## Mus musculus Pcdh1 Protocadherin 1 [Q8CFX3]

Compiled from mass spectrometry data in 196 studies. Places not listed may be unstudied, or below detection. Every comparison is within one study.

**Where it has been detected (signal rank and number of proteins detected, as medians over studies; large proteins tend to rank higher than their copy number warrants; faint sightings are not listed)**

  cultured hippocampal neurons — rank 590 of 4400 (1 study)
  hippocampal neurons — rank 790 of 7300 (2 studies, 530 to 1100)
  hippocampus — rank 650 of 4200 (25 studies, middle half 500 to 800)
  cerebral cortex — rank 810 of 6300 (7 studies, 370 to 1200)
  nucleus accumbens — rank 760 of 5400 (1 study)
  cerebrospinal fluid — rank 460 of 1900 (4 studies, 400 to 540)
  thalamus — rank 1100 of 8800 (1 study)
  striatum — rank 860 of 4900 (6 studies, 690 to 1300)
  hippocampal slice culture — rank 510 of 1800 (1 study)
  cortex — rank 810 of 4200 (3 studies, 590 to 1100)
  brain — rank 980 of 5600 (29 studies, middle half 610 to 1400)
  mixed forebrain culture — rank 830 of 3300 (1 study)
  prefrontal cortex — rank 1100 of 5600 (4 studies, 700 to 3600)
  medial prefrontal cortex — rank 740 of 2400 (1 study)
  kidney glomerulus — rank 1700 of 8800 (1 study)
  lung — rank 1400 of 6000 (12 studies, middle half 1200 to 1800)
  hepatoma cells — rank 1800 of 8600 (1 study)
  dentate gyrus — rank 1400 of 4700 (1 study)
  cortical neurons — rank 1800 of 6000 (5 studies, 1100 to 2100)
  cerebellum — rank 1800 of 6000 (5 studies, 1500 to 2300)
  gonadal adipose tissue — rank 1900 of 6400 (1 study)
  large intestine — rank 2100 of 7300 (1 study)
  subcutaneous white adipose tissue — rank 1900 of 6100 (1 study)
  liver — rank 1800 of 5400 (35 studies, middle half 1400 to 2100)
  midbrain — rank 1700 of 5100 (1 study)
  hypothalamus — rank 1900 of 6200 (4 studies, 1400 to 2300)
  glomeruli — rank 2500 of 9700 (1 study)
  mesangial cells — rank 1500 of 3500 (1 study)
  small intestine — rank 1900 of 5200 (1 study)
  motor cortex — rank 1200 of 2100 (1 study)
  Hepa 1-6 cells — rank 1800 of 4500 (1 study)
  glomerular endothelial cells — rank 1800 of 4000 (1 study)
  cerebral microvessels — rank 1400 of 2300 (1 study)
  cortico-hippocampal neurons — rank 1800 of 4000 (1 study)
  brown adipose tissue — rank 1800 of 3900 (2 studies, 1100 to 2600)
  colon — rank 2600 of 7500 (1 study)
  NSC-34 cells — rank 2400 of 6300 (1 study)
  forebrain — rank 2100 of 4700 (2 studies, 760 to 3500)
  glomerulus — rank 2300 of 5300 (2 studies, 1800 to 2900)
  intestine — rank 2800 of 7600 (3 studies, 1900 to 4800)
  heart left ventricle — rank 2400 of 5100 (1 study)
  small intestine epithelium — rank 2300 of 4900 (1 study)
  primary neurons — rank 3300 of 9200 (1 study)
  kidney tubules — rank 2700 of 6100 (2 studies, 2300 to 3200)
  intestinal epithelial cells — rank 3100 of 7300 (1 study)
  bEnd.3 cells — rank 2700 of 5600 (1 study)
  heart — rank 2700 of 5500 (9 studies, middle half 2400 to 3000)
  LM3 cells — rank 2900 of 5800 (1 study)
  hepatocytes — rank 3200 of 7100 (2 studies, 3100 to 3300)
  KPK cells — rank 2300 of 3700 (1 study)
  pancreatic cancer cells — rank 3300 of 7100 (1 study)
  proximal colon — rank 3100 of 5900 (1 study)
  kidney — rank 3300 of 6800 (7 studies, 1200 to 4300)
  adipose tissue — rank 3300 of 6500 (1 study)
  KP-1 cells — rank 2500 of 3600 (1 study)
  ileum — rank 3200 of 6100 (1 study)
  distal colon — rank 3200 of 6000 (1 study)
  brain endothelial cells — rank 2700 of 4300 (1 study)
  astrocytes — rank 3300 of 6200 (1 study)
  embryo — rank 3300 of 5700 (1 study)
  intestinal crypts — rank 2800 of 4100 (1 study)
  retina — rank 3000 of 4500 (3 studies, 2200 to 3300)
  right ventricle — rank 3300 of 5000 (2 studies, 3100 to 3400)
  left ventricle — rank 3200 of 4900 (2 studies, 3100 to 3300)
  spleen — rank 4200 of 7500 (3 studies, 3600 to 5200)
  mast cells — rank 4000 of 6600 (1 study)
  pancreatic islets — rank 3800 of 5900 (3 studies, 2800 to 4000)
  stomach — rank 4300 of 7700 (3 studies, 2700 to 4700)
  podocytes — rank 4500 of 7400 (1 study)
  gonadal white adipocytes — rank 4900 of 7600 (1 study)
  cortical astrocytes — rank 4600 of 6500 (1 study)

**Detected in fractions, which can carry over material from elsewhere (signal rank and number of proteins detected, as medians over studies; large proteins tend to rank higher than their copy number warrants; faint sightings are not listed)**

  cerebral cortex, synaptoneurosomes — rank 470 of 8600 (1 study)
  forebrain, integral membranes — rank 250 of 1900 (1 study)
  brain, synaptoneurosomes — rank 390 of 4300 (1 study)
  brain, extracellular vesicles — rank 430 of 2100 (1 study)
  cortical neurons, membranes — rank 440 of 2100 (1 study)
  hippocampus, autophagic vesicles — rank 460 of 1800 (1 study)
  lung, nuclear extract — rank 940 of 7400 (1 study)
  lung, integral membranes — rank 520 of 2200 (1 study)
  striatum, synaptosomes — rank 980 of 7800 (1 study)
  hippocampus, synaptosomes — rank 700 of 3100 (3 studies, 300 to 770)
  cerebral cortex, synaptosomes — rank 1200 of 8100 (1 study)
  brain, mitochondria — rank 770 of 3100 (1 study)
  hippocampus, P2 membrane fraction — rank 750 of 2900 (1 study)
  iKras PDAC cells, RNA-bound proteins (OOPS interface) — rank 770 of 2600 (1 study)
  hippocampus, cytosol — rank 1700 of 7800 (1 study)
  cerebral cortex, cytosol — rank 1700 of 8200 (1 study)
  liver, nuclear extract — rank 1600 of 6500 (1 study)
  kidney, nuclear extract — rank 2100 of 7200 (1 study)

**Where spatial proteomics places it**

  plasma membrane — liver

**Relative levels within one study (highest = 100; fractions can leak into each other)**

  mesangial cells 100, glomerular endothelial cells 90
  brain 100, liver 50, kidney 35
  hippocampus 100, cerebral cortex 55, cerebellum 23
  brain 100, liver 43, kidney 39
  brain 100, lung 90, liver 49, kidney 41, down to skeletal muscle 12
  hippocampus 100, septum 85, frontal cortex 85, olfactory bulb 62, down to cerebellum 21

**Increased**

  single pre-implantation mouse embryos; FOXO inhibitor vs none, both with L-carnitine under mTOR inhibitor for 5 days: 2.2-fold (n=5)
  brain of C57BL/6J mice; 4 weeks vs 1 week of age: 1.8-fold (n=9)
  mouse embryonic stem cells (E14TG2a) differentiated towards epiblast-like cells; 24 h of epiblast-like cell induction vs untreated: 6.1-fold (n=4)
  mouse embryonic stem cells (E14TG2a) differentiated towards epiblast-like cells; 48 h of epiblast-like cell induction vs untreated: 43-fold (n=4)
  mouse embryonic stem cells (E14TG2a) differentiated towards epiblast-like cells; 72 h of epiblast-like cell induction vs untreated: 15-fold (n=4)
  mouse EPP2 pancreatic cancer cells with doxycycline-induced Cas9; Elp3 knockout vs control, both DMSO: 4.6-fold (n=5)
  mouse EPP2 pancreatic cancer cells with doxycycline-induced Cas9; Ctu1 knockout vs control, both with 50 nM rapamycin: 3.1-fold (n=5)
  mouse EPP2 pancreatic cancer cells with doxycycline-induced Cas9; Elp3 knockout vs control, both with 50 nM rapamycin: 5.8-fold (n=5)
  mouse EPP2 pancreatic cancer cells with doxycycline-induced Cas9; 50 nM rapamycin (40 h) vs DMSO in Ctu1 knockout cells: 3.1-fold (n=5)
  mouse EPP2 pancreatic cancer cells with doxycycline-induced Cas9; 50 nM rapamycin (40 h) vs DMSO in Elp3 knockout cells: 3.5-fold (n=5)
  mouse embryonic stem cell-derived gastruloids; 48 h vs 0 h: quantified only in 48 h (n=3)
  mouse embryonic stem cell-derived gastruloids; 72 h vs 0 h: quantified only in 72 h (n=3)
  mouse embryonic stem cell-derived gastruloids; 96 h vs 0 h: quantified only in 96 h (n=3)
  mouse embryonic stem cell-derived gastruloids; 120 h vs 0 h: quantified only in 120 h (n=3)
  liver of C57BL/6J mice; 4 weeks vs 1 week of age: 1.8-fold (n=10)
  polysome fraction from neocortex of CD-1 mice; E17 vs E15.5: 1.6-fold (n=3)
  right ventricle of adult mice; high-fat diet, L-NAME and chronic hypoxia vs standard chow diet: 1.6-fold (n=4)
  right ventricle of adult mice; chronic hypoxia vs standard chow diet (normoxia): 1.8-fold (n=4)
  right ventricle of adult mice; chronic hypoxia added to high-fat diet and L-NAME vs high-fat diet and L-NAME alone: 1.5-fold (n=5)

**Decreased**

  C2C12 mouse myoblast cells; Zbed6 knockout vs wild type: 3.6-fold
  cranial motor neurons induced from mouse embryonic stem cells; cyclopiazonic acid (36 h) vs untreated: 1.5-fold (n=2)
  medium conditioned for 24 h by gonadal white adipose tissue adipocytes from high-fat-diet-fed mice; medium from Atg7 knockout adipocytes vs medium from wild type adipocytes, both on high-fat diet: 3.1-fold (n=4)
  NP-40 soluble fraction of left ventricles of 14-17 week old mice; Rbm20 R636Q knock-in vs wild type: 1.5-fold (n=6)
  mouse kidney medullary (KM) cells; ethanol vs untreated, in Bbs4 knockout cells: quantified only in Bbs4 KO untreated (n=3)
  ultrapure mitochondria isolated from liver of adult male C57BL/6N mice on a chow diet; IMT vs vehicle, both on a chow diet: 2.1-fold (n=3)
  liver of mice; partial hepatectomy vs control: 1.6-fold (n=7)
  conditioned medium of cultured pancreatic cancer cells derived from KPCP mouse tumors; BB94 vs DMSO: 6.8-fold (n=3)
  YFP-high sorted Purkinje neurons of mice; Mfn2 knockout vs control, at 8 weeks: 3.6-fold (n=3)

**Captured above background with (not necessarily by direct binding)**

  streptavidin pull-downs of V5-FZD4-BioID from mouse bEnd.3 brain endothelial cells vs streptavidin pull-downs of GFP-BioID from mouse bEnd.3 brain endothelial cells; FZD4-BioID pull-down vs GFP-BioID pull-down: 13-fold (n=2)
  streptavidin pull-downs of biotinylated proteins from brain of adult mice; Nex-TurboID vs wild type without TurboID: 2.1-fold (n=3)
  primary hippocampal neurons from wild-type neonatal mice cultured to DIV12, biotinylated by antibody-guided proximity labeling; anti-IgLON5 antibody-induced IgLON5 cluster proximity labeling vs control IgG labeling: 20-fold (n=4)
  benzonase-treated chromatin immunoprecipitates from formaldehyde-crosslinked liver of C57BL/6N mice; PROX1 pull-down vs IgG control, with benzonase: quantified only in PROX1 (n=4)
  streptavidin pull-downs from somatosensory cortex of Tlx3-Cre mice (layer 5 IT neurons); PSD-targeted TurboID vs no TurboID: 2.9-fold (n=2)
  streptavidin pull-downs from somatosensory cortex of Sim1-Cre mice (layer 5 PT neurons); PSD-targeted TurboID vs no TurboID: 2.8-fold (n=2)

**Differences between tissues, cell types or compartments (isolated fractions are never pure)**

  Mus musculus; brain capillary fraction vs whole brain lysate: 2.1-fold lower (n=4)
  Mus musculus; isolated brain endothelial cells vs full brain tissue: 19-fold lower (n=4)
  Mus musculus; cerebellum vs frontal cortex: 3.9-fold lower (n=8)
  Mus musculus; kidney vs brain: 2.9-fold lower (n=2)
  Mus musculus; kidney vs brain: 2.6-fold lower (n=2)
  Mus musculus nuclear extract; kidney vs liver, ZT10: 2.9-fold lower (n=3)
  Mus musculus; liver vs brain: 2-fold lower (n=2)
  Mus musculus; liver vs brain: 2.4-fold lower (n=2)
  Mus musculus nuclear extract; lung vs liver, ZT7: 2.8-fold higher (n=3)
  Mus musculus nuclear extract; lung vs liver, ZT10: 2.8-fold higher (n=3)
  Mus musculus; podocytes vs endothelial cells: quantified only in endothelial (n=5)
  heart tissue of mice; right atrium vs right ventricle: 2.6-fold lower (n=3)

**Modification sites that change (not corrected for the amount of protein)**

  S1012 phosphorylation (F7BJK1): mouse embryonic stem cells (E14TG2a) differentiated towards epiblast-like cells; 72 h of epiblast-like cell induction vs untreated: quantified only in 72 h (n=4)
  S788 phosphorylation (F7BJK1): cultured hippocampal neurons from mouse embryos (DIV21); high KCl (56 mM, 5 min) vs low KCl (5.6 mM, 5 min): 1.7-fold lower (n=4)
  S788 phosphorylation (F7BJK1): hippocampus of adult male C57BL/6N mice; pilocarpine-induced status epilepticus vs mock treatment, both 24 h after, diazepam given to both: 1.3-fold lower (n=4)
  S812 phosphorylation (F7BJK1): cultured hippocampal neurons from mouse embryos (DIV21); high KCl (56 mM, 5 min) vs low KCl (5.6 mM, 5 min): 1.7-fold lower (n=4)
  S823 phosphorylation (F7BJK1): brain (anterior left hemisphere) of mice; P301S (PS19) tauopathy model vs wild type: 1.8-fold higher (n=4)
  S940 phosphorylation (Q8CFX3): mouse 3T3-L1 adipocytes differentiated in culture; chronic insulin vs untreated, both insulin-stimulated: 1.6-fold higher (n=4)
  S940 phosphorylation (Q8CFX3): mouse 3T3-L1 adipocytes differentiated in culture; dexamethasone vs untreated, both insulin-stimulated: 3-fold lower (n=4)
  S940 phosphorylation (Q8CFX3): mouse 3T3-L1 adipocytes differentiated in culture; dexamethasone vs untreated, both unstimulated: 3.2-fold lower (n=4)
  S951 phosphorylation (Q8CFX3): mouse 3T3-L1 adipocytes differentiated in culture; insulin (100 nM, 10 min) vs no insulin, in control cells: 1.8-fold lower (n=6)
  S951 phosphorylation (Q8CFX3): mouse 3T3-L1 adipocytes differentiated in culture; chronic insulin vs untreated, both insulin-stimulated: 1.6-fold higher (n=4)
  S951 phosphorylation (Q8CFX3): mouse 3T3-L1 adipocytes differentiated in culture; dexamethasone vs untreated, both unstimulated: 4.2-fold lower (n=4)
  S962 phosphorylation (Q8CFX3): mouse 3T3-L1 adipocytes differentiated in culture; dexamethasone vs untreated, both insulin-stimulated: 3.4-fold lower (n=4)
  S962 phosphorylation (Q8CFX3): mouse 3T3-L1 adipocytes differentiated in culture; dexamethasone vs untreated, both unstimulated: 3.2-fold lower (n=4)
  Y936 phosphorylation (Q8CFX3): mouse 3T3-L1 adipocytes differentiated in culture; chronic insulin vs untreated, both insulin-stimulated: 1.8-fold higher (n=4)
  Y936 phosphorylation (Q8CFX3): mouse 3T3-L1 adipocytes differentiated in culture; dexamethasone vs untreated, both insulin-stimulated: 3.5-fold lower (n=4)
  Y936 phosphorylation (Q8CFX3): mouse 3T3-L1 adipocytes differentiated in culture; dexamethasone vs untreated, both unstimulated: 4.9-fold lower (n=4)